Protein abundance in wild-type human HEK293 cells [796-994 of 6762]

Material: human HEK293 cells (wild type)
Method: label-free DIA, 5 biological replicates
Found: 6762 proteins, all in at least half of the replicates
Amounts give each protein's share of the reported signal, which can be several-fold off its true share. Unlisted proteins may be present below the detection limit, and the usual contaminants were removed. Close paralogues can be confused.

| gene | protein name | abundance (%) |
| --- | --- | --- |
| FKBP8 | Peptidyl-prolyl cis-trans isomerase FKBP8 | 0.021 |
| VBP1 | Prefoldin subunit 3 | 0.021 |
| DNM2 | Dynamin-2 | 0.021 |
| U2SURP | U2 snRNP-associated SURP motif-containing protein | 0.021 |
| DYNLRB1 | Dynein light chain roadblock-type 1 | 0.021 |
| ELAC2 | Zinc phosphodiesterase ELAC protein 2 | 0.021 |
| GNA11 | Guanine nucleotide-binding protein subunit alpha-11 | 0.021 |
| GOT1 | Aspartate aminotransferase, cytoplasmic | 0.021 |
| CYB5R3 | NADH-cytochrome b5 reductase 3 | 0.021 |
| YBX3 | Y-box-binding protein 3 | 0.021 |
| VCL | Vinculin | 0.021 |
| SLC25A11 | Mitochondrial 2-oxoglutarate/malate carrier protein | 0.021 |
| VPS26A | Vacuolar protein sorting-associated protein 26A | 0.021 |
| RUNX1 | Runt-related transcription factor 1 | 0.021 |
| TMX1 | Thioredoxin-related transmembrane protein 1 | 0.021 |
| UFL1 | E3 UFM1-protein ligase 1 | 0.021 |
| RAB6A | Ras-related protein Rab-6A | 0.021 |
| PRPF6 | Pre-mRNA-processing factor 6 | 0.021 |
| ALDH1B1 | Aldehyde dehydrogenase X, mitochondrial | 0.021 |
| RANGAP1 | Ran GTPase-activating protein 1 | 0.021 |
| CPSF6 | Cleavage and polyadenylation specificity factor subunit 6 | 0.021 |
| DCTN2 | Dynactin subunit 2 | 0.021 |
| API5 | Apoptosis inhibitor 5 | 0.021 |
| NDRG1 | Protein NDRG1 | 0.021 |
| GOT2 | Aspartate aminotransferase, mitochondrial | 0.021 |
| PKN2 | Serine/threonine-protein kinase N2 | 0.021 |
| PABPN1 | Polyadenylate-binding protein 2 | 0.021 |
| XRCC1 | DNA repair protein XRCC1 | 0.021 |
| PES1 | Pescadillo homolog | 0.021 |
| DHFR | Dihydrofolate reductase | 0.021 |
| UBQLN4 | Ubiquilin-4 | 0.021 |
| APEX1 | DNA repair nuclease/redox regulator APEX1 | 0.02 |
| EIF5 | Eukaryotic translation initiation factor 5 | 0.02 |
| CAD | Multifunctional protein CAD | 0.02 |
| LSM4 | U6 snRNA-associated Sm-like protein LSm4 | 0.02 |
| SMC3 | Structural maintenance of chromosomes protein 3 | 0.02 |
| NDUFA5 | NADH dehydrogenase [ubiquinone] 1 alpha subcomplex subunit 5 | 0.02 |
| TRIM24 | Transcription intermediary factor 1-alpha | 0.02 |
| DLAT | Dihydrolipoyllysine-residue acetyltransferase component of pyruvate dehydrogenase complex, mitochondrial | 0.02 |
| TLN1 | Talin-1 | 0.02 |
| KRAS | GTPase KRas | 0.02 |
| EZH2 | Histone-lysine N-methyltransferase EZH2 | 0.02 |
| EIF4E | Eukaryotic translation initiation factor 4E | 0.02 |
| BICRA | BRD4-interacting chromatin-remodeling complex-associated protein | 0.02 |
| CHERP | Calcium homeostasis endoplasmic reticulum protein | 0.02 |
| MYH10 | Myosin-10 | 0.02 |
| UFM1 | Ubiquitin-fold modifier 1 | 0.02 |
| SF3A2 | Splicing factor 3A subunit 2 | 0.02 |
| USP5 | Ubiquitin carboxyl-terminal hydrolase 5 | 0.02 |
| SAFB2 | Scaffold attachment factor B2 | 0.02 |
| GDI1 | Rab GDP dissociation inhibitor alpha | 0.02 |
| CHD4 | Chromodomain-helicase-DNA-binding protein 4 | 0.02 |
| FARSA | Phenylalanine--tRNA ligase alpha subunit | 0.02 |
| FTSJ3 | pre-rRNA 2'-O-ribose RNA methyltransferase FTSJ3 | 0.02 |
| COPB1 | Coatomer subunit beta | 0.02 |
| ANP32E | Acidic leucine-rich nuclear phosphoprotein 32 family member E | 0.02 |
| DBN1 | Drebrin | 0.02 |
| TM9SF3 | Transmembrane 9 superfamily member 3 | 0.02 |
| NDUFB11 | NADH dehydrogenase [ubiquinone] 1 beta subcomplex subunit 11, mitochondrial | 0.02 |
| NSDHL | Sterol-4-alpha-carboxylate 3-dehydrogenase, decarboxylating | 0.02 |
| GSPT1 | Eukaryotic peptide chain release factor GTP-binding subunit ERF3A | 0.02 |
| VPS35 | Vacuolar protein sorting-associated protein 35 | 0.02 |
| DDX47 | Probable ATP-dependent RNA helicase DDX47 | 0.02 |
| HYPK | Huntingtin-interacting protein K | 0.02 |
| MTREX | Exosome RNA helicase MTR4 | 0.02 |
| ACAT2 | Acetyl-CoA acetyltransferase, cytosolic | 0.02 |
| PPT1 | Palmitoyl-protein thioesterase 1 | 0.02 |
| BOP1 | Ribosome biogenesis protein BOP1 | 0.02 |
| KARS1 | Lysine--tRNA ligase | 0.02 |
| DDX41 | Probable ATP-dependent RNA helicase DDX41 | 0.02 |
| TTLL12 | Tubulin--tyrosine ligase-like protein 12 | 0.02 |
| RRP12 | RRP12-like protein | 0.02 |
| SARS2 | Serine--tRNA ligase, mitochondrial | 0.02 |
| DAP3 | Small ribosomal subunit protein mS29 | 0.02 |
| SF3B5 | Splicing factor 3B subunit 5 | 0.02 |
| SMC1A | Structural maintenance of chromosomes protein 1A | 0.02 |
| WDR1 | WD repeat-containing protein 1 | 0.02 |
| LMAN1 | Protein ERGIC-53 | 0.02 |
| DNPH1 | 5-hydroxymethyl-dUMP N-hydrolase | 0.02 |
| JPT2 | Jupiter microtubule associated homolog 2 | 0.02 |
| NOP2 | 28S rRNA (cytosine(4447)-C(5))-methyltransferase | 0.02 |
| TTC5 | Tetratricopeptide repeat protein 5 | 0.02 |
| ENAH | Protein enabled homolog | 0.02 |
| GNB4 | Guanine nucleotide-binding protein subunit beta-4 | 0.02 |
| BCAS2 | Pre-mRNA-splicing factor SPF27 | 0.02 |
| STUB1 | E3 ubiquitin-protein ligase CHIP | 0.02 |
| HNRNPH2 | Heterogeneous nuclear ribonucleoprotein H2 | 0.02 |
| SMARCA5 | SWI/SNF-related matrix-associated actin-dependent regulator of chromatin subfamily A member 5 | 0.02 |
| DPYSL2 | Dihydropyrimidinase-related protein 2 | 0.019 |
| ARPC1A | Actin-related protein 2/3 complex subunit 1A | 0.019 |
| TUBG1 | Tubulin gamma-1 chain | 0.019 |
| PFDN6 | Prefoldin subunit 6 | 0.019 |
| BTF3L4 | Transcription factor BTF3 homolog 4 | 0.019 |
| SEPTIN7 | Septin-7 | 0.019 |
| GRWD1 | Glutamate-rich WD repeat-containing protein 1 | 0.019 |
| RRP1B | Ribosomal RNA processing protein 1 homolog B | 0.019 |
| ACTL6A | Actin-like protein 6A | 0.019 |
| FARSB | Phenylalanine--tRNA ligase beta subunit | 0.019 |
| TSPAN3 | Tetraspanin-3 | 0.019 |
| MARCKS | Myristoylated alanine-rich C-kinase substrate | 0.019 |
| ACADM | Medium-chain specific acyl-CoA dehydrogenase, mitochondrial | 0.019 |
| PSMD4 | 26S proteasome non-ATPase regulatory subunit 4 | 0.019 |
| ALDH9A1 | 4-trimethylaminobutyraldehyde dehydrogenase | 0.019 |
| TAF2 | Transcription initiation factor TFIID subunit 2 | 0.019 |
| SH3GL1 | Endophilin-A2 | 0.019 |
| PDCD10 | Programmed cell death protein 10 | 0.019 |
| CPVL | Probable serine carboxypeptidase CPVL | 0.019 |
| CSDE1 | Cold shock domain-containing protein E1 | 0.019 |
| COPB2 | Coatomer subunit beta' | 0.019 |
| DNAJC7 | DnaJ homolog subfamily C member 7 | 0.019 |
| NAMPT | Nicotinamide phosphoribosyltransferase | 0.019 |
| EIF1AX | Eukaryotic translation initiation factor 1A, X-chromosomal | 0.019 |
| ATP5PF | ATP synthase peripheral stalk subunit F6, mitochondrial | 0.019 |
| CD2BP2 | CD2 antigen cytoplasmic tail-binding protein 2 | 0.019 |
| NOC2L | Nucleolar complex protein 2 homolog | 0.019 |
| UHRF1 | E3 ubiquitin-protein ligase UHRF1 | 0.019 |
| HSPBP1 | Hsp70-binding protein 1 | 0.019 |
| HADHB | Trifunctional enzyme subunit beta, mitochondrial | 0.019 |
| SON | Protein SON | 0.019 |
| BOLA2 | BolA-like protein 2 | 0.019 |
| SKIC8 | Superkiller complex protein 8 | 0.019 |
| RAD23B | UV excision repair protein RAD23 homolog B | 0.019 |
| TSSC4 | U5 small nuclear ribonucleoprotein TSSC4 | 0.019 |
| COX7C | Cytochrome c oxidase subunit 7C, mitochondrial | 0.019 |
| RPA2 | Replication protein A 32 kDa subunit | 0.019 |
| PPP1CB | Serine/threonine-protein phosphatase PP1-beta catalytic subunit | 0.019 |
| CDKN2A | Cyclin-dependent kinase inhibitor 2A | 0.019 |
| SPTAN1 | Spectrin alpha chain, non-erythrocytic 1 | 0.019 |
| STAU1 | Double-stranded RNA-binding protein Staufen homolog 1 | 0.019 |
| SF1 | Splicing factor 1 | 0.019 |
| POLR2E | DNA-directed RNA polymerases I, II, and III subunit RPABC1 | 0.019 |
| HK1 | Hexokinase-1 | 0.019 |
| AHSA1 | Activator of 90 kDa heat shock protein ATPase homolog 1 | 0.019 |
| TECR | Very-long-chain enoyl-CoA reductase | 0.019 |
| SUPT5H | Transcription elongation factor SPT5 | 0.018 |
| HYOU1 | Hypoxia up-regulated protein 1 | 0.018 |
| DDX23 | Probable ATP-dependent RNA helicase DDX23 | 0.018 |
| HAT1 | Histone acetyltransferase type B catalytic subunit | 0.018 |
| MTHFD2 | Bifunctional methylenetetrahydrofolate dehydrogenase/cyclohydrolase, mitochondrial | 0.018 |
| SURF4 | Surfeit locus protein 4 | 0.018 |
| PSMC2 | 26S proteasome regulatory subunit 7 | 0.018 |
| BLVRA | Biliverdin reductase A | 0.018 |
| PSMD2 | 26S proteasome non-ATPase regulatory subunit 2 | 0.018 |
| HSD17B12 | Very-long-chain 3-oxoacyl-CoA reductase | 0.018 |
| PYGB | Glycogen phosphorylase, brain form | 0.018 |
| ATP6V1B2 | V-type proton ATPase subunit B, brain isoform | 0.018 |
| NSA2 | Ribosome biogenesis protein NSA2 homolog | 0.018 |
| PLD3 | 5'-3' exonuclease PLD3 | 0.018 |
| OSTC | Oligosaccharyltransferase complex subunit OSTC | 0.018 |
| YWHAH | 14-3-3 protein eta | 0.018 |
| PSMD13 | 26S proteasome non-ATPase regulatory subunit 13 | 0.018 |
| UBE2V1 | Ubiquitin-conjugating enzyme E2 variant 1 | 0.018 |
| DDX42 | ATP-dependent RNA helicase DDX42 | 0.018 |
| NDUFS2 | NADH dehydrogenase [ubiquinone] iron-sulfur protein 2, mitochondrial | 0.018 |
| DAD1 | Dolichyl-diphosphooligosaccharide--protein glycosyltransferase subunit DAD1 | 0.018 |
| DDX50 | ATP-dependent RNA helicase DDX50 | 0.018 |
| NDUFAF2 | NADH dehydrogenase [ubiquinone] 1 alpha subcomplex assembly factor 2 | 0.018 |
| CEPT1 | Choline/ethanolaminephosphotransferase 1 | 0.018 |
| HARS1 | Histidine--tRNA ligase, cytoplasmic | 0.018 |
| ACOT13 | Acyl-coenzyme A thioesterase 13 | 0.018 |
| CSNK2B | Casein kinase II subunit beta | 0.018 |
| WIZ | Protein Wiz | 0.018 |
| AAAS | Aladin | 0.018 |
| NUP210 | Nuclear pore membrane glycoprotein 210 | 0.018 |
| RTRAF | RNA transcription, translation and transport factor protein | 0.018 |
| DDX18 | ATP-dependent RNA helicase DDX18 | 0.018 |
| TFAM | Transcription factor A, mitochondrial | 0.018 |
| ATP1B3 | Sodium/potassium-transporting ATPase subunit beta-3 | 0.018 |
| GLA | Alpha-galactosidase A | 0.018 |
| UBE2D2 | Ubiquitin-conjugating enzyme E2 D2 | 0.018 |
| MDC1 | Mediator of DNA damage checkpoint protein 1 | 0.017 |
| MRPL4 | Large ribosomal subunit protein uL4m | 0.017 |
| MAPK1 | Mitogen-activated protein kinase 1 | 0.017 |
| GNAS | Guanine nucleotide-binding protein G(s) subunit alpha isoforms short | 0.017 |
| PPP5C | Serine/threonine-protein phosphatase 5 | 0.017 |
| SMC4 | Structural maintenance of chromosomes protein 4 | 0.017 |
| SUPT4H1 | Transcription elongation factor SPT4 | 0.017 |
| DNAJA1 | DnaJ homolog subfamily A member 1 | 0.017 |
| RFC5 | Replication factor C subunit 5 | 0.017 |
| CCAR1 | Cell division cycle and apoptosis regulator protein 1 | 0.017 |
| DNM1L | Dynamin-1-like protein | 0.017 |
| SLC12A2 | Solute carrier family 12 member 2 | 0.017 |
| TRA2A | Transformer-2 protein homolog alpha | 0.017 |
| KIF5B | Kinesin-1 heavy chain | 0.017 |
| RBBP6 | E3 ubiquitin-protein ligase RBBP6 | 0.017 |
| TPR | Nucleoprotein TPR | 0.017 |
| MAT2B | Methionine adenosyltransferase 2 subunit beta | 0.017 |
| CTSB | Cathepsin B | 0.017 |
| DLST | Dihydrolipoyllysine-residue succinyltransferase component of 2-oxoglutarate dehydrogenase complex, mitochondrial | 0.017 |
| BYSL | Bystin | 0.017 |
| CNDP2 | Cytosolic non-specific dipeptidase | 0.017 |
| ARL3 | ADP-ribosylation factor-like protein 3 | 0.017 |
| TSFM | Elongation factor Ts, mitochondrial | 0.017 |
| GAR1 | H/ACA ribonucleoprotein complex subunit 1 | 0.017 |
| FLOT1 | Flotillin-1 | 0.017 |
| IK | Protein Red | 0.017 |
| COMT | Catechol O-methyltransferase | 0.017 |
| GET3 | ATPase GET3 | 0.017 |
| COLGALT1 | Procollagen galactosyltransferase 1 | 0.017 |